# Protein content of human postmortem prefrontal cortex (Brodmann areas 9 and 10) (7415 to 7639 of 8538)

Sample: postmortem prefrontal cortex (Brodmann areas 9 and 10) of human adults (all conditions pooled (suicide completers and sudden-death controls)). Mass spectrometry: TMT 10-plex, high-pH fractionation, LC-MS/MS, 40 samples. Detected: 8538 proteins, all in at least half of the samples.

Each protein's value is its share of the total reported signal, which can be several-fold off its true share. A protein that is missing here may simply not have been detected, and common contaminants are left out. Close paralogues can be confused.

| gene | accession | name | share (ppm) |
| --- | --- | --- | --- |
| PCBP4 | P57723 | Poly(rC)-binding protein 4 | 3.6 |
| CARMIL3 | Q8ND23 | Capping protein, Arp2/3 and myosin-I linker protein 3 | 3.6 |
| BRPF1 | P55201 | Peregrin | 3.6 |
| CAV2 | P51636 | Caveolin-2 | 3.6 |
| CBFB | Q13951 | Core-binding factor subunit beta | 3.6 |
| DDX54 | Q8TDD1 | ATP-dependent RNA helicase DDX54 | 3.6 |
| GLE1 | Q53GS7 | mRNA export factor GLE1 | 3.6 |
| IFT88 | Q13099 | Intraflagellar transport protein 88 homolog | 3.6 |
| SUPT7L | O94864 | STAGA complex 65 subunit gamma | 3.6 |
| NFKBIE | O00221 | NF-kappa-B inhibitor epsilon | 3.6 |
| POGK | Q9P215 | Pogo transposable element with KRAB domain | 3.6 |
| PUS7 | Q96PZ0 | Pseudouridylate synthase 7 homolog | 3.6 |
| PSMG3 | Q9BT73 | Proteasome assembly chaperone 3 | 3.6 |
| RC3H2 | Q9HBD1 | Roquin-2 | 3.5 |
| PRCC | Q92733 | Proline-rich protein PRCC | 3.5 |
| GPSM2 | P81274 | G-protein-signaling modulator 2 | 3.5 |
| BAG1 | J3QTA2 | BAG family molecular chaperone regulator 1 | 3.5 |
| PTER | Q96BW5 | N-acetyltaurine hydrolase | 3.5 |
| SH3RF2 | Q8TEC5 | E3 ubiquitin-protein ligase SH3RF2 | 3.5 |
| PEX16 | Q9Y5Y5 | Peroxisomal membrane protein PEX16 | 3.5 |
| SLC22A6 | Q4U2R8 | Solute carrier family 22 member 6 | 3.5 |
| TRMT61A | Q96FX7 | tRNA (adenine(58)-N(1))-methyltransferase catalytic subunit TRMT61A | 3.5 |
| EXOSC4 | Q9NPD3 | Exosome complex component RRP41 | 3.5 |
| C15orf40 | Q8WUR7 | UPF0235 protein C15orf40 | 3.5 |
| TUFT1 | Q9NNX1 | Tuftelin | 3.5 |
| IGLV1-51 | P01701 | Immunoglobulin lambda variable 1-51 | 3.5 |
| SESN3 | P58005 | Sestrin-3 | 3.5 |
| MAP3K9 | P80192 | Mitogen-activated protein kinase kinase kinase 9 | 3.5 |
| FRS2 | Q8WU20 | Fibroblast growth factor receptor substrate 2 | 3.5 |
| LDB3 | O75112 | LIM domain-binding protein 3 | 3.5 |
| GCHFR | P30047 | GTP cyclohydrolase 1 feedback regulatory protein | 3.5 |
| TARBP2 | Q15633 | RISC-loading complex subunit TARBP2 | 3.5 |
| SMARCAL1 | Q9NZC9 | SWI/SNF-related matrix-associated actin-dependent regulator of chromatin subfamily A-like protein 1 | 3.5 |
| ADARB2 | Q9NS39 | Double-stranded RNA-specific editase B2 | 3.5 |
| C2orf49 | Q9BVC5 | Ashwin | 3.5 |
| KCTD3 | Q9Y597 | BTB/POZ domain-containing protein KCTD3 | 3.4 |
| NTAN1 | Q96AB6 | Protein N-terminal asparagine amidohydrolase | 3.4 |
| C1QTNF5 | Q9BXJ0 | Complement C1q tumor necrosis factor-related protein 5 | 3.4 |
| THNSL2 | Q86YJ6 | Threonine synthase-like 2 | 3.4 |
| ELOA | Q14241 | Elongin-A | 3.4 |
| PRPF39 | Q86UA1 | Pre-mRNA-processing factor 39 | 3.4 |
| CPT1B | Q92523 | Carnitine O-palmitoyltransferase 1, muscle isoform | 3.4 |
| MED23 | Q5JWT2 | Mediator of RNA polymerase II transcription subunit 23 | 3.4 |
| RCCD1 | A6NED2 | RCC1 domain-containing protein 1 | 3.4 |
| C12orf75 | F8VQD4 | Overexpressed in colon carcinoma 1 protein | 3.4 |
| RAB3IL1 | Q8TBN0 | Guanine nucleotide exchange factor for Rab-3A | 3.4 |
| RPF2 | Q9H7B2 | Ribosome production factor 2 homolog | 3.4 |
| LIME1 | Q9H400 | Lck-interacting transmembrane adapter 1 | 3.4 |
| RHOBTB2 | Q9BYZ6 | Rho-related BTB domain-containing protein 2 | 3.4 |
| LIPT1 | Q9Y234 | Lipoyl amidotransferase LIPT1, mitochondrial | 3.4 |
| PKIA | P61925 | cAMP-dependent protein kinase inhibitor alpha | 3.4 |
| CD5L | O43866 | CD5 antigen-like | 3.4 |
| GPATCH11 | Q8N954 | G patch domain-containing protein 11 | 3.4 |
| SECISBP2L | Q93073 | Selenocysteine insertion sequence-binding protein 2-like | 3.4 |
| TOR3A | Q9H497 | Torsin-3A | 3.4 |
| TGFBR3 | Q03167 | Transforming growth factor beta receptor type 3 | 3.4 |
| NSUN5 | Q96P11 | 28S rRNA (cytosine-C(5))-methyltransferase | 3.3 |
| SCARA3 | Q6AZY7 | Scavenger receptor class A member 3 | 3.3 |
| TTI2 | Q6NXR4 | TELO2-interacting protein 2 | 3.3 |
| RND2 | P52198 | Rho-related GTP-binding protein RhoN | 3.3 |
| UTP6 | Q9NYH9 | U3 small nucleolar RNA-associated protein 6 homolog | 3.3 |
| NSL1 | Q96IY1 | Kinetochore-associated protein NSL1 homolog | 3.3 |
| CGGBP1 | Q9UFW8 | CGG triplet repeat-binding protein 1 | 3.3 |
| CCSER2 | Q9H7U1 | Serine-rich coiled-coil domain-containing protein 2 | 3.3 |
| PIGX | H0Y2P9 | Phosphatidylinositol-glycan biosynthesis class X protein | 3.3 |
| RND1 | Q92730 | Rho-related GTP-binding protein Rho6 | 3.3 |
| RTN4RL1 | Q86UN2 | Reticulon-4 receptor-like 1 | 3.3 |
| RCL1 | Q9Y2P8 | RNA 3'-terminal phosphate cyclase-like protein | 3.3 |
| ZNF148 | Q9UQR1 | Zinc finger protein 148 | 3.3 |
| ZBTB11 | O95625 | Zinc finger and BTB domain-containing protein 11 | 3.3 |
| ATP12A | P54707 | Potassium-transporting ATPase alpha chain 2 | 3.3 |
| NOL9 | Q5SY16 | Polynucleotide 5'-hydroxyl-kinase NOL9 | 3.3 |
| KATNA1 | O75449 | Katanin p60 ATPase-containing subunit A1 | 3.3 |
| KMT2A | Q03164 | Histone-lysine N-methyltransferase 2A | 3.3 |
| FHL3 | Q13643 | Four and a half LIM domains protein 3 | 3.3 |
| RASD1 | Q9Y272 | Dexamethasone-induced Ras-related protein 1 | 3.3 |
| NFIB | Q5VW26 | Nuclear factor 1 | 3.3 |
| METTL14 | Q9HCE5 | N(6)-adenosine-methyltransferase non-catalytic subunit METTL14 | 3.3 |
| STAG1 | Q8WVM7 | Cohesin subunit SA-1 | 3.3 |
| PCDHB14 | Q9Y5E9 | Protocadherin beta-14 | 3.3 |
| PLPPR3 | Q6T4P5 | Phospholipid phosphatase-related protein type 3 | 3.3 |
| ARK2N | Q96B23 | Protein ARK2N | 3.3 |
| NDST1 | P52848 | Bifunctional heparan sulfate N-deacetylase/N-sulfotransferase 1 | 3.3 |
| GNL2 | Q13823 | Nucleolar GTP-binding protein 2 | 3.3 |
| LRCH3 | Q96II8 | DISP complex protein LRCH3 | 3.3 |
| TMEM17 | Q86X19 | Transmembrane protein 17 | 3.3 |
| RSRC2 | Q7L4I2 | Arginine/serine-rich coiled-coil protein 2 | 3.2 |
| ZMYM4 | Q5VZL5 | Zinc finger MYM-type protein 4 | 3.2 |
| PCNX1 | Q96RV3 | Pecanex-like protein 1 | 3.2 |
| USP9Y | O00507 | Ubiquitin carboxyl-terminal hydrolase 9Y | 3.2 |
| PMS1 | P54277 | PMS1 protein homolog 1 | 3.2 |
| TRIM65 | Q6PJ69 | E3 ubiquitin-protein ligase TRIM65 | 3.2 |
| UTP20 | O75691 | Small subunit processome component 20 homolog | 3.2 |
| SLC13A3 | Q8WWT9 | Na(+)/dicarboxylate cotransporter 3 | 3.2 |
| ACSL5 | Q9ULC5 | Long-chain-fatty-acid--CoA ligase 5 | 3.2 |
| ESS2 | Q96DF8 | Splicing factor ESS-2 homolog | 3.2 |
| PRPH | P41219 | Peripherin | 3.2 |
| RNF175 | Q8N4F7 | RING finger protein 175 | 3.2 |
| MMP28 | Q9H239 | Matrix metalloproteinase-28 | 3.2 |
| ZCCHC2 | Q9C0B9 | Zinc finger CCHC domain-containing protein 2 | 3.2 |
| CDC26 | Q8NHZ8 | Anaphase-promoting complex subunit CDC26 | 3.2 |
| NALF1 | B1AL88 | NALCN channel auxiliary factor 1 | 3.2 |
| SPRY2 | O43597 | Protein sprouty homolog 2 | 3.2 |
| MAP3K20 | Q9NYL2 | Mitogen-activated protein kinase kinase kinase 20 | 3.2 |
| CERS2 | Q96G23 | Ceramide synthase 2 | 3.2 |
| GNB3 | P16520 | Guanine nucleotide-binding protein G(I)/G(S)/G(T) subunit beta-3 | 3.2 |
| PSRC1 | Q6PGN9 | Proline/serine-rich coiled-coil protein 1 | 3.2 |
| ZMYM2 | Q9UBW7 | Zinc finger MYM-type protein 2 | 3.2 |
| ANKRD33B | A6NCL7 | Ankyrin repeat domain-containing protein 33B | 3.2 |
| KLHL29 | Q96CT2 | Kelch-like protein 29 | 3.2 |
| MLLT11 | Q13015 | Protein AF1q | 3.2 |
| WAC | Q9BTA9 | WW domain-containing adapter protein with coiled-coil | 3.2 |
| HDAC3 | O15379 | Histone deacetylase 3 | 3.2 |
| WHR1 | P49842 | Winged helix repair factor 1 | 3.2 |
| TEX10 | Q9NXF1 | Testis-expressed protein 10 | 3.2 |
| MMP16 | P51512 | Matrix metalloproteinase-16 | 3.2 |
| BTN3A1 | O00481 | Butyrophilin subfamily 3 member A1 | 3.1 |
| CRY2 | Q49AN0 | Cryptochrome-2 | 3.1 |
| ZHX2 | Q9Y6X8 | Zinc fingers and homeoboxes protein 2 | 3.1 |
| NSMCE3 | Q96MG7 | Non-structural maintenance of chromosomes element 3 homolog | 3.1 |
| PDE7B | A1E5M1 | Phosphodiesterase PDE7B2 | 3.1 |
| GTF2H3 | Q13889 | General transcription factor IIH subunit 3 | 3.1 |
| RHBDL3 | A4FU16 | RHBDL3 protein | 3.1 |
| TNRC18 | H9KVB4 | Trinucleotide repeat-containing gene 18 protein | 3.1 |
| CSGALNACT1 | Q8TDX6 | Chondroitin sulfate N-acetylgalactosaminyltransferase 1 | 3.1 |
| HTR1B | P28222 | 5-hydroxytryptamine receptor 1B | 3.1 |
| PEX7 | O00628 | Peroxisomal targeting signal 2 receptor | 3.1 |
| SPATA13 | Q96N96 | Spermatogenesis-associated protein 13 | 3.1 |
| FBXO6 | Q9NRD1 | F-box only protein 6 | 3.1 |
| SCARF2 | A0A096LNX8 | Scavenger receptor class F member 2 | 3.1 |
| SELENOP | P49908 | Selenoprotein P | 3.1 |
| CRTC3 | Q6UUV7 | CREB-regulated transcription coactivator 3 | 3.1 |
| METTL7B | A0A087WZT2 | Methyltransferase-like protein 7B | 3.1 |
| COQ8B | Q96D53 | Atypical kinase COQ8B, mitochondrial | 3.1 |
| CNEP1R1 | Q8N9A8 | Nuclear envelope phosphatase-regulatory subunit 1 | 3.1 |
| SEZ6 | C9JFF1 | Seizure protein 6 homolog | 3.1 |
| FBXO40 | Q9UH90 | F-box only protein 40 | 3.1 |
| CAMTA2 | I3L3W6 | Calmodulin-binding transcription activator 2 | 3.1 |
| GPR17 | Q13304 | Uracil nucleotide/cysteinyl leukotriene receptor | 3.1 |
| EPHA2 | P29317 | Ephrin type-A receptor 2 | 3.1 |
| TRABD | J3KPT4 | TraB domain-containing protein | 3.1 |
| MVB12A | Q96EY5 | Multivesicular body subunit 12A | 3.1 |
| AMOTL2 | Q9Y2J4 | Angiomotin-like protein 2 | 3 |
| STARD5 | Q9NSY2 | StAR-related lipid transfer protein 5 | 3 |
| RPRM | Q9NS64 | Protein reprimo | 3 |
| MASP1 | P48740 | Mannan-binding lectin serine protease 1 | 3 |
| ANKHD1 | Q8IWZ3 | Ankyrin repeat and KH domain-containing protein 1 | 3 |
| ADH1B | P00325 | All-trans-retinol dehydrogenase [NAD(+)] ADH1B | 3 |
| NOC3L | Q8WTT2 | Nucleolar complex protein 3 homolog | 3 |
| PLCD4 | C9JEA7 | Phosphoinositide phospholipase C | 3 |
| GMEB1 | B1AT46 | Glucocorticoid modulatory element-binding protein 1 | 3 |
| CPSF4 | O95639 | Cleavage and polyadenylation specificity factor subunit 4 | 3 |
| RHOQ | P17081 | Rho-related GTP-binding protein RhoQ | 3 |
| ERF | P50548 | ETS domain-containing transcription factor ERF | 3 |
| NAAA | Q02083 | N-acylethanolamine-hydrolyzing acid amidase | 3 |
| EI24 | O14681 | Etoposide-induced protein 2.4 homolog | 3 |
| FRZB | Q92765 | Secreted frizzled-related protein 3 | 3 |
| HMCES | Q96FZ2 | Abasic site processing protein HMCES | 3 |
| CCDC12 | J3KR35 | Coiled-coil domain containing 12, isoform CRA_a | 3 |
| TXNRD3 | H0YBQ0 | Thioredoxin reductase 3 | 3 |
| FGFR1 | P11362 | Fibroblast growth factor receptor 1 | 3 |
| COCH | O43405 | Cochlin | 3 |
| SETDB1 | Q15047 | Histone-lysine N-methyltransferase SETDB1 | 3 |
| SCARF1 | Q14162 | Scavenger receptor class F member 1 | 3 |
| AMBRA1 | Q9C0C7 | Activating molecule in BECN1-regulated autophagy protein 1 | 3 |
| FAM117B | Q6P1L5 | Protein FAM117B | 3 |
| PTCD2 | Q8WV60 | Pentatricopeptide repeat-containing protein 2, mitochondrial | 3 |
| MED1 | Q15648 | Mediator of RNA polymerase II transcription subunit 1 | 3 |
| TTC39B | Q5VTQ0 | Tetratricopeptide repeat protein 39B | 3 |
| PLEKHH3 | Q7Z736 | Pleckstrin homology domain-containing family H member 3 | 3 |
| CEP152 | O94986 | Centrosomal protein of 152 kDa | 3 |
| BRD9 | Q9H8M2 | Bromodomain-containing protein 9 | 3 |
| EGFL7 | Q9UHF1 | Epidermal growth factor-like protein 7 | 2.9 |
| USF1 | P22415 | Upstream stimulatory factor 1 | 2.9 |
| TJAP1 | Q5JTD0 | Tight junction-associated protein 1 | 2.9 |
| THAP4 | Q8WY91 | Peroxynitrite isomerase THAP4 | 2.9 |
| HEATR6 | Q6AI08 | HEAT repeat-containing protein 6 | 2.9 |
| SYT9 | Q86SS6 | Synaptotagmin-9 | 2.9 |
| OMA1 | Q96E52 | Metalloendopeptidase OMA1, mitochondrial | 2.9 |
| MEGF9 | Q9H1U4 | Multiple epidermal growth factor-like domains protein 9 | 2.9 |
| MME | P08473 | Neprilysin | 2.9 |
| GNPTG | Q9UJJ9 | N-acetylglucosamine-1-phosphotransferase subunit gamma | 2.9 |
| CLEC14A | Q86T13 | C-type lectin domain family 14 member A | 2.9 |
| SPNS2 | Q8IVW8 | Sphingosine-1-phosphate transporter SPNS2 | 2.9 |
| NEDD4 | P46934 | E3 ubiquitin-protein ligase NEDD4 | 2.9 |
| VAV1 | P15498 | Proto-oncogene vav | 2.9 |
| TASOR | Q9UK61 | Protein TASOR | 2.9 |
| RALGAPA2 | Q2PPJ7 | Ral GTPase-activating protein subunit alpha-2 | 2.9 |
| MED15 | Q96RN5 | Mediator of RNA polymerase II transcription subunit 15 | 2.9 |
| APPBP2 | Q92624 | Amyloid protein-binding protein 2 | 2.9 |
| TUBB8 | Q3ZCM7 | Tubulin beta-8 chain | 2.9 |
| FAM131A | Q6UXB0 | Protein FAM131A | 2.9 |
| NDUFB2 | O95178 | NADH dehydrogenase [ubiquinone] 1 beta subcomplex subunit 2, mitochondrial | 2.9 |
| SLC6A13 | Q9NSD5 | Sodium- and chloride-dependent GABA transporter 2 | 2.9 |
| LYAR | Q9NX58 | Cell growth-regulating nucleolar protein | 2.9 |
| MAN2A1 | Q16706 | Alpha-mannosidase 2 | 2.9 |
| MRM2 | Q9UI43 | rRNA methyltransferase 2, mitochondrial | 2.9 |
| DCTPP1 | Q9H773 | dCTP pyrophosphatase 1 | 2.9 |
| RIPK1 | Q13546 | Receptor-interacting serine/threonine-protein kinase 1 | 2.9 |
| RBP4 | P02753 | Retinol-binding protein 4 | 2.9 |
| CKMT2 | P17540 | Creatine kinase S-type, mitochondrial | 2.9 |
| DDX51 | Q8N8A6 | ATP-dependent RNA helicase DDX51 | 2.9 |
| POLR1A | O95602 | DNA-directed RNA polymerase I subunit RPA1 | 2.9 |
| MT-CO1 | P00395 | Cytochrome c oxidase subunit 1 | 2.9 |
| FBXO27 | Q8NI29 | F-box only protein 27 | 2.9 |
| LHFPL2 | Q6ZUX7 | LHFPL tetraspan subfamily member 2 protein | 2.9 |
| DTX1 | Q86Y01 | E3 ubiquitin-protein ligase DTX1 | 2.8 |
| SPRN | Q5BIV9 | Shadow of prion protein | 2.8 |
| PRX | Q9BXM0 | Periaxin | 2.8 |
| IGLC7 | A0M8Q6 | Immunoglobulin lambda constant 7 | 2.8 |
| KDM5A | F5H1F7 | Lysine-specific demethylase 5A | 2.8 |
| SEMA4G | Q9NTN9 | Semaphorin-4G | 2.8 |
| SLC35G2 | Q8TBE7 | Solute carrier family 35 member G2 | 2.8 |
| KLHL5 | Q96PQ7 | Kelch-like protein 5 | 2.8 |
| FAM3A | D3DWX8 | Family with sequence similarity 3, member A, isoform CRA_c | 2.8 |
| IGHV1-2 | P23083 | Immunoglobulin heavy variable 1-2 | 2.8 |
| CLUAP1 | J3KNW5 | Clusterin-associated protein 1 | 2.8 |
| COL5A2 | P05997 | Collagen alpha-2(V) chain | 2.8 |
| ARHGEF3 | Q9NR81 | Rho guanine nucleotide exchange factor 3 | 2.8 |
| NLRP2 | Q9NX02 | NACHT, LRR and PYD domains-containing protein 2 | 2.8 |
| SRBD1 | Q8N5C6 | S1 RNA-binding domain-containing protein 1 | 2.8 |
| CHCHD7 | Q9BUK0 | Coiled-coil-helix-coiled-coil-helix domain-containing protein 7 | 2.8 |
| ITPR3 | Q14573 | Inositol 1,4,5-trisphosphate-gated calcium channel ITPR3 | 2.8 |
| GNA14 | O95837 | Guanine nucleotide-binding protein subunit alpha-14 | 2.8 |
| SLC1A6 | P48664 | Excitatory amino acid transporter 4 | 2.8 |